Proteins in laser-microdissected human midbrain: substantia nigra pars compacta and ventral fibre tracts from post-mortem FFPE tissue [1-327 of 5239]

Small areas of the substantia nigra pars compacta and the neighbouring ventral fibre tracts were cut by laser capture microdissection from formalin-fixed, paraffin-embedded post-mortem midbrain sections. Donors were controls or had incidental Lewy body disease (a presumed preclinical stage of Parkinson's disease), Parkinson's disease, Alzheimer's disease, or Alzheimer's disease with Lewy body pathology. This page pools both regions and all diagnostic groups, so it describes the general midbrain proteome rather than any one condition.

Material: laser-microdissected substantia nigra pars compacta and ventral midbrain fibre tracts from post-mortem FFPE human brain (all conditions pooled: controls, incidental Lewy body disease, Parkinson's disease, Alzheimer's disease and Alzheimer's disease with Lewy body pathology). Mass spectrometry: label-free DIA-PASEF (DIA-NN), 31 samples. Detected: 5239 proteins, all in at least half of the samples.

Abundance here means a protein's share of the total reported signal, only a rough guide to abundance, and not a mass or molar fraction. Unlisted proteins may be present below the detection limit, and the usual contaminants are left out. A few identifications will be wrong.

Rank	Gene	Protein	Abundance (ppm)
1	TUBB3	Tubulin beta-3 chain	11000
2	GFAP	Glial fibrillary acidic protein	11000
3	MBP	Myelin basic protein	10000
4	ACTB	Actin, cytoplasmic 1	9600
5	NEFL	Neurofilament light polypeptide	9600
6	H4C1	Histone H4	9000
7	TUBA4A	Tubulin alpha-4A chain	8300
8	TUBB2A	Tubulin beta-2A chain	8100
9	CKB	Creatine kinase B-type	8100
10	CNP	2',3'-cyclic-nucleotide 3'-phosphodiesterase	8000
11	S100B	Protein S100-B	7400
12	TUBB4A	Tubulin beta-4A chain	6800
13	NEFM	Neurofilament medium polypeptide	6700
14	ATP1B1	Sodium/potassium-transporting ATPase subunit beta-1	6600
15	PLP1	Myelin proteolipid protein	6300
16	RPS27A	Ubiquitin-ribosomal protein eS31 fusion protein	6000
17	LDHB	L-lactate dehydrogenase B chain	6000
18	DPYSL2	Dihydropyrimidinase-related protein 2	6000
19	GNAO1	Guanine nucleotide-binding protein G(o) subunit alpha	5600
20	PKM	Pyruvate kinase PKM	5500
21	HBB	Hemoglobin subunit beta	5500
22	MOG	Myelin-oligodendrocyte glycoprotein	5400
23	H2AC11/H2AC7/H2AC20/…	Histone H2A type 1	4900
24	MAP1B	Microtubule-associated protein 1B	4800
25	PRDX1	Peroxiredoxin-1	4800
26	ENO1	Alpha-enolase	4700
27	ATP1A1	Sodium/potassium-transporting ATPase subunit alpha-1	4500
28	GAPDH	Glyceraldehyde-3-phosphate dehydrogenase	4400
29	PPIA	Peptidyl-prolyl cis-trans isomerase A	4400
30	MDH1	Malate dehydrogenase, cytoplasmic	4400
31	INA	Alpha-internexin	4300
32	ENO2	Gamma-enolase	4200
33	MDH2	Malate dehydrogenase, mitochondrial	4200
34	HSP90AA1	Heat shock protein HSP 90-alpha	4100
35	ATP5F1B	ATP synthase F(1) complex subunit beta, mitochondrial	4000
36	HSPA8	Heat shock cognate 71 kDa protein	4000
37	ANXA6	Annexin A6	3900
38	HBA1	Hemoglobin subunit alpha	3900
39	PGK1	Phosphoglycerate kinase 1	3800
40	TUBA1A	Tubulin alpha-1A chain	3700
41	ALDOA	Fructose-bisphosphate aldolase A	3700
42	CALM1/CALM2/CALM3	Calmodulin-1	3500
43	GDI1	Rab GDP dissociation inhibitor alpha	3500
44	YWHAE	14-3-3 protein epsilon	3400
45	FTL	Ferritin light chain	3400
46	UCHL1	Ubiquitin carboxyl-terminal hydrolase isozyme L1	3300
47	SIRT2	NAD-dependent protein deacetylase sirtuin-2	3300
48	GNB1	Guanine nucleotide-binding protein G(I)/G(S)/G(T) subunit beta-1	3200
49	ANXA5	Annexin A5	3200
50	PRDX6	Peroxiredoxin-6	3000
51	NEFH	Neurofilament heavy polypeptide	2900
52	PRDX2	Peroxiredoxin-2	2800
53	SPTAN1	Spectrin alpha chain, non-erythrocytic 1	2800
54	ATP5F1A	ATP synthase F(1) complex subunit alpha, mitochondrial	2800
55	EEF1A2	Elongation factor 1-alpha 2	2800
56	GPI	Glucose-6-phosphate isomerase	2700
57	ATP1A2	Sodium/potassium-transporting ATPase subunit alpha-2	2600
58	ALB	Albumin	2600
59	NSF	Vesicle-fusing ATPase	2600
60	CRYAB	Alpha-crystallin B chain	2500
61	GOT1	Aspartate aminotransferase, cytoplasmic	2500
62	SLC25A3	Solute carrier family 25 member 3	2500
63	GLUD1	Glutamate dehydrogenase 1, mitochondrial	2400
64	ARF5	ADP-ribosylation factor 5	2400
65	CBR1	Carbonyl reductase [NADPH] 1	2300
66	STXBP1	Syntaxin-binding protein 1	2300
67	ATP5F1D	ATP synthase F(1) complex subunit delta, mitochondrial	2300
68	HAPLN2	Hyaluronan and proteoglycan link protein 2	2300
69	PEBP1	Phosphatidylethanolamine-binding protein 1	2300
70	SPTBN1	Spectrin beta chain, non-erythrocytic 1	2300
71	YWHAG	14-3-3 protein gamma	2300
72	ALDOC	Fructose-bisphosphate aldolase C	2200
73	YWHAZ	14-3-3 protein zeta/delta	2200
74	PAFAH1B2	Platelet-activating factor acetylhydrolase IB subunit alpha2	2200
75	PRDX5	Peroxiredoxin-5, mitochondrial	2200
76	PPP3CA	Protein phosphatase 3 catalytic subunit alpha	2100
77	CFL1	Cofilin-1	2100
78	THY1	Thy-1 membrane glycoprotein	2100
79	FTH1	Ferritin heavy chain	2100
80	GOT2	Aspartate aminotransferase, mitochondrial	2100
81	CLTC	Clathrin heavy chain 1	2100
82	DYNC1H1	Cytoplasmic dynein 1 heavy chain 1	2000
83	VCAN	Versican core protein	2000
84	CRYM	Ketimine reductase mu-crystallin	2000
85	H2BC4	Histone H2B type 1-C/E/F/G/I	1900
86	BASP1	Brain acid soluble protein 1	1900
87	SNAP25	Synaptosomal-associated protein 25	1900
88	SLC25A5	ADP/ATP translocase 2	1900
89	ATP1A3	Sodium/potassium-transporting ATPase subunit alpha-3	1800
90	NDUFA13	NADH dehydrogenase [ubiquinone] 1 alpha subcomplex subunit 13	1800
91	RTN4	Reticulon-4	1800
92	DNM3	Dynamin-3	1800
93	FSCN1	Fascin	1800
94	CKMT1A	Creatine kinase U-type, mitochondrial	1700
95	STX1B	Syntaxin-1B	1700
96	PRDX3	Thioredoxin-dependent peroxide reductase, mitochondrial	1700
97	ACTBL2	Beta-actin-like protein 2	1700
98	PHB1	Prohibitin 1	1700
99	DDAH1	N(G),N(G)-dimethylarginine dimethylaminohydrolase 1	1700
100	GNAI2	Guanine nucleotide-binding protein G(i) subunit alpha-2	1600
101	TPM4	Tropomyosin alpha-4 chain	1600
102	SNCG	Gamma-synuclein	1600
103	GNA13	Guanine nucleotide-binding protein subunit alpha-13	1600
104	DNM1	Dynamin-1	1600
105	CS	Citrate synthase, mitochondrial	1600
106	CNTN1	Contactin-1	1600
107	TUBB	Tubulin beta chain	1600
108	ATP6V1A	V-type proton ATPase catalytic subunit A	1600
109	MSN	Moesin	1600
110	LDHA	L-lactate dehydrogenase A chain	1600
111	ATP6V1B2	V-type proton ATPase subunit B, brain isoform	1500
112	SEPTIN7	Septin-7	1500
113	PHGDH	D-3-phosphoglycerate dehydrogenase	1500
114	VAT1	Synaptic vesicle membrane protein VAT-1 homolog	1500
115	TPI1	Triosephosphate isomerase	1500
116	ARHGDIA	Rho GDP-dissociation inhibitor 1	1500
117	CNDP2	Cytosolic non-specific dipeptidase	1500
118	CD44	CD44 antigen	1400
119	HSPA9	Stress-70 protein, mitochondrial	1400
120	PADI2	Protein-arginine deiminase type-2	1400
121	HSP90AB1	Heat shock protein HSP 90-beta	1400
122	SCRN1	Secernin-1	1400
123	ATP5MF	ATP synthase F(0) complex subunit f, mitochondrial	1400
124	EIF4A2	Eukaryotic initiation factor 4A-II	1400
125	SEPTIN8	Septin-8	1400
126	MAPK1	Mitogen-activated protein kinase 1	1400
127	ARF1	ADP-ribosylation factor 1	1400
128	SRI	Sorcin	1300
129	MYADM	Myeloid-associated differentiation marker	1300
130	PFN2	Profilin-2	1300
131	HK1	Hexokinase-1	1300
132	DPYSL5	Dihydropyrimidinase-related protein 5	1300
133	PDIA3	Protein disulfide-isomerase A3	1300
134	H1-4	Histone H1.4	1300
135	ACO2	Aconitate hydratase, mitochondrial	1300
136	GSN	Gelsolin	1300
137	IDH2	Isocitrate dehydrogenase [NADP], mitochondrial	1200
138	NME2	Nucleoside diphosphate kinase B	1200
139	TNR	Tenascin-R	1200
140	VSNL1	Visinin-like protein 1	1200
141	PTGDS	Prostaglandin-H2 D-isomerase	1200
142	QDPR	Dihydropteridine reductase	1200
143	SLC25A4	ADP/ATP translocase 1	1200
144	HSPA1A/HSPA1B	Heat shock 70 kDa protein 1A	1200
145	GNG7	Guanine nucleotide-binding protein G(I)/G(S)/G(O) subunit gamma-7	1200
146	PYGB	Glycogen phosphorylase, brain form	1200
147	PHB2	Prohibitin-2	1200
148	STMN1	Stathmin	1200
149	HNRNPA2B1	Heterogeneous nuclear ribonucleoproteins A2/B1	1200
150	CYB5R3	NADH-cytochrome b5 reductase 3	1200
151	VIM	Vimentin	1100
152	HSPA12A	Heat shock 70 kDa protein 12A	1100
153	HPRT1	Hypoxanthine-guanine phosphoribosyltransferase	1100
154	TMSB4X	Thymosin beta-4	1100
155	CUTA	Protein CutA	1100
156	GDI2	Rab GDP dissociation inhibitor beta	1100
157	CAMK2A	Calcium/calmodulin-dependent protein kinase type II subunit alpha	1100
158	LGALS1	Galectin-1	1100
159	TUBB2B	Tubulin beta-2B chain	1100
160	MAG	Myelin-associated glycoprotein	1100
161	MARCKS	Myristoylated alanine-rich C-kinase substrate	1100
162	CPNE6	Copine-6	1100
163	VDAC2	Non-selective voltage-gated ion channel VDAC2	1100
164	TPPP	Tubulin polymerization-promoting protein	1100
165	PCMT1	Protein-L-isoaspartate(D-aspartate) O-methyltransferase	1100
166	ATP6V1E1	V-type proton ATPase subunit E 1	1000
167	HSPA2	Heat shock-related 70 kDa protein 2	1000
168	GLUL	Glutamine synthetase	1000
169	PGAM1	Phosphoglycerate mutase 1	1000
170	BCAN	Brevican core protein	1000
171	ALDH6A1	Methylmalonate-semialdehyde/malonate-semialdehyde dehydrogenase [acylating], mitochondrial	1000
172	NCDN	Neurochondrin	1000
173	NFASC	Neurofascin	990
174	NDUFV2	NADH dehydrogenase [ubiquinone] flavoprotein 2, mitochondrial	990
175	RNH1	Ribonuclease inhibitor	990
176	PRPH	Peripherin	980
177	RAB10	Ras-related protein Rab-10	980
178	C1QBP	Complement component 1 Q subcomponent-binding protein, mitochondrial	970
179	AP2A1	AP-2 complex subunit alpha-1	970
180	GSTO1	Glutathione S-transferase omega-1	970
181	OTUB1	Ubiquitin thioesterase OTUB1	960
182	HBD	Hemoglobin subunit delta	960
183	IGSF8	Immunoglobulin superfamily member 8	960
184	NCAM1	Neural cell adhesion molecule 1	950
185	SLC25A11	Mitochondrial 2-oxoglutarate/malate carrier protein	950
186	IDH3A	Isocitrate dehydrogenase [NAD] subunit alpha, mitochondrial	950
187	TUBB6	Tubulin beta-6 chain	950
188	CTSD	Cathepsin D	940
189	YWHAB	14-3-3 protein beta/alpha	930
190	RAB6A	Ras-related protein Rab-6A	930
191	SYN2	Synapsin-2	930
192	UQCRFS1	Cytochrome b-c1 complex subunit Rieske, mitochondrial	930
193	COX4I1	Cytochrome c oxidase subunit 4 isoform 1, mitochondrial	930
194	CANX	Calnexin	920
195	HSPD1	60 kDa heat shock protein, mitochondrial	920
196	PLEC	Plectin	920
197	LAP3	Cytosol aminopeptidase	920
198	SYN1	Synapsin-1	910
199	RAB7A	Ras-related protein Rab-7a	910
200	GNAQ	Guanine nucleotide-binding protein G(q) subunit alpha	900
201	VAT1L	Synaptic vesicle membrane protein VAT-1 homolog-like	900
202	ALDH9A1	4-trimethylaminobutyraldehyde dehydrogenase	890
203	DSTN	Destrin	890
204	UBA1	Ubiquitin-like modifier-activating enzyme 1	880
205	RAP1A	Ras-related protein Rap-1A	880
206	MAOB	Amine oxidase [flavin-containing] B	880
207	UQCRC1	Cytochrome b-c1 complex subunit 1, mitochondrial	870
208	ADD1	Alpha-adducin	860
209	PEA15	Astrocytic phosphoprotein PEA-15	860
210	RAB1A	Ras-related protein Rab-1A	860
211	ALDH2	Aldehyde dehydrogenase, mitochondrial	850
212	RAC1	Ras-related C3 botulinum toxin substrate 1	850
213	PARK7	Parkinson disease protein 7	840
214	CYCS	Cytochrome c	840
215	PAFAH1B3	Platelet-activating factor acetylhydrolase IB subunit alpha1	840
216	EEF1A1/EEF1A1P5	Elongation factor 1-alpha 1	830
217	PMP2	Myelin P2 protein	830
218	TKT	Transketolase	830
219	COX5B	Cytochrome c oxidase subunit 5B, mitochondrial	830
220	ALDH5A1	Succinate-semialdehyde dehydrogenase, mitochondrial	830
221	SLC1A3	Excitatory amino acid transporter 1	830
222	NDUFS3	NADH dehydrogenase [ubiquinone] iron-sulfur protein 3, mitochondrial	820
223	ATP5F1C	ATP synthase F(1) complex subunit gamma, mitochondrial	820
224	EPB41L3	Band 4.1-like protein 3	820
225	PFKP	ATP-dependent 6-phosphofructokinase, platelet type	820
226	DBI	Acyl-CoA-binding protein	820
227	DDT	D-dopachrome decarboxylase	810
228	CNTNAP1	Contactin-associated protein 1	810
229	MOBP	Myelin-associated oligodendrocyte basic protein	800
230	NDUFS1	NADH-ubiquinone oxidoreductase 75 kDa subunit, mitochondrial	800
231	RAB2A	Ras-related protein Rab-2A	800
232	NPEPPS	Puromycin-sensitive aminopeptidase	790
233	ENPP6	Glycerophosphocholine cholinephosphodiesterase ENPP6	790
234	SIRPA	Tyrosine-protein phosphatase non-receptor type substrate 1	780
235	MT-CO2	Cytochrome c oxidase subunit 2	780
236	MAP1A	Microtubule-associated protein 1A	780
237	MAP1LC3A	Microtubule-associated protein 1 light chain 3 alpha	780
238	SNAP91	Clathrin coat assembly protein AP180	780
239	BIN1	Myc box-dependent-interacting protein 1	780
240	VCP	Transitional endoplasmic reticulum ATPase	770
241	CAMK2B	Calcium/calmodulin-dependent protein kinase type II subunit beta	770
242	ALDH7A1	Alpha-aminoadipic semialdehyde dehydrogenase	770
243	ATP6V1H	V-type proton ATPase subunit H	770
244	UQCRC2	Cytochrome b-c1 complex subunit 2, mitochondrial	760
245	SH3GL2	Endophilin-A1	760
246	CA2	Carbonic anhydrase 2	760
247	UBE2V2	Ubiquitin-conjugating enzyme E2 variant 2	760
248	MAPT	Microtubule-associated protein tau	750
249	CRMP1	Dihydropyrimidinase-related protein 1	750
250	PDHB	Pyruvate dehydrogenase E1 component subunit beta, mitochondrial	750
251	LANCL1	Glutathione S-transferase LANCL1	740
252	TPM3	Tropomyosin alpha-3 chain	740
253	SOD1	Superoxide dismutase [Cu-Zn]	740
254	PSAT1	Phosphoserine aminotransferase	740
255	YWHAQ	14-3-3 protein theta	730
256	EFHD2	EF-hand domain-containing protein D2	730
257	PFKM	ATP-dependent 6-phosphofructokinase, muscle type	730
258	CORO1A	Coronin-1A	720
259	ARPC4	Actin-related protein 2/3 complex subunit 4	720
260	GNAI1	Guanine nucleotide-binding protein G(i) subunit alpha-1	710
261	YWHAH	14-3-3 protein eta	710
262	PCSK1N	ProSAAS	710
263	AKR7A2	Aflatoxin B1 aldehyde reductase member 2	710
264	SLC3A2	Amino acid transporter heavy chain SLC3A2	700
265	DLST	Dihydrolipoyllysine-residue succinyltransferase component of 2-oxoglutarate dehydrogenase complex, mitochondrial	700
266	CCT8	T-complex protein 1 subunit theta	700
267	HEPACAM	Hepatic and glial cell adhesion molecule	700
268	HDHD2	Haloacid dehalogenase-like hydrolase domain-containing protein 2	700
269	VDAC1	Non-selective voltage-gated ion channel VDAC1	700
270	PPP2CB	Serine/threonine-protein phosphatase 2A catalytic subunit beta isoform	700
271	SEPTIN2	Septin-2	700
272	ANK2	Ankyrin-2	690
273	USP5	Ubiquitin carboxyl-terminal hydrolase 5	690
274	MAPRE3	Microtubule-associated protein RP/EB family member 3	690
275	STIP1	Stress-induced-phosphoprotein 1	690
276	TPM1	Tropomyosin alpha-1 chain	690
277	ATP1B2	Sodium/potassium-transporting ATPase subunit beta-2	690
278	RTN1	Reticulon-1	680
279	PALM	Paralemmin-1	680
280	HSPB1	Heat shock protein beta-1	680
281	CALB2	Calretinin	680
282	MAP6	Microtubule-associated protein 6	680
283	RUFY3	Protein RUFY3	670
284	PCP4	Calmodulin regulator protein PCP4	670
285	ACOT7	Cytosolic acyl coenzyme A thioester hydrolase	670
286	TUFM	Elongation factor Tu, mitochondrial	670
287	NHERF1	Na(+)/H(+) exchange regulatory cofactor NHE-RF1	670
288	ATP5PB	ATP synthase peripheral stalk subunit b, mitochondrial	670
289	TCP1	T-complex protein 1 subunit alpha	670
290	CSRP1	Cysteine and glycine-rich protein 1	660
291	SERPINB6	Serpin B6	660
292	RAB21	Ras-related protein Rab-21	660
293	NIPSNAP2	Protein NipSnap homolog 2	650
294	APOD	Apolipoprotein D	650
295	UBE2N	Ubiquitin-conjugating enzyme E2 N	640
296	CYRIB	CYFIP-related Rac1 interactor B	640
297	CAPZA1	F-actin-capping protein subunit alpha-1	640
298	EEF1G	Elongation factor 1-gamma	640
299	EPB41L2	Band 4.1-like protein 2	640
300	TF	Serotransferrin	630
301	HPCA	Neuron-specific calcium-binding protein hippocalcin	630
302	HSPE1	10 kDa heat shock protein, mitochondrial	620
303	PGLS	6-phosphogluconolactonase	620
304	DCXR	L-xylulose reductase	620
305	GNAS	Guanine nucleotide-binding protein G(s) subunit alpha isoforms XLas	620
306	ARL3	ADP-ribosylation factor-like protein 3	610
307	GPM6A	Neuronal membrane glycoprotein M6-a	610
308	SH3BGRL	Adapter SH3BGRL	610
309	SLC25A12	Electrogenic aspartate/glutamate antiporter SLC25A12, mitochondrial	600
310	ATP5PO	ATP synthase peripheral stalk subunit OSCP, mitochondrial	600
311	PPP2R1A	Serine/threonine-protein phosphatase 2A 65 kDa regulatory subunit A alpha isoform	600
312	FABP5	Fatty acid-binding protein 5	600
313	ACYP2	Acylphosphatase-2	600
314	ST13	Hsc70-interacting protein	600
315	NDUFB10	NADH dehydrogenase [ubiquinone] 1 beta subcomplex subunit 10	600
316	COX5A	Cytochrome c oxidase subunit 5A, mitochondrial	590
317	DPYSL3	Dihydropyrimidinase-related protein 3	590
318	CEND1	Cell cycle exit and neuronal differentiation protein 1	590
319	TPP1	Tripeptidyl-peptidase 1	590
320	HSPA5	Endoplasmic reticulum chaperone BiP	580
321	CLDN11	Claudin-11	580
322	DYNLRB1	Dynein light chain roadblock-type 1	580
323	PITHD1	PITH domain-containing protein 1	580
324	HADH	Hydroxyacyl-coenzyme A dehydrogenase, mitochondrial	580
325	GLO1	Lactoylglutathione lyase	580
326	AP2B1	AP-2 complex subunit beta	570
327	SNCB	Beta-synuclein	570

Cytoskeletal and glial proteins lead the list: tubulins, neurofilaments, GFAP and S100B, along with myelin proteins (MBP, PLP1, MOG, CNP) that reflect the heavily myelinated fibre tracts in the pooled material. Haemoglobin and ferritin light chain are near the top because the tissue retains blood and the substantia nigra is iron-rich. The dopamine transporter SLC6A3, a marker of nigral dopaminergic neurons, is detected only at low level. Values are each protein's share of the total measured protein intensity, not absolute amounts.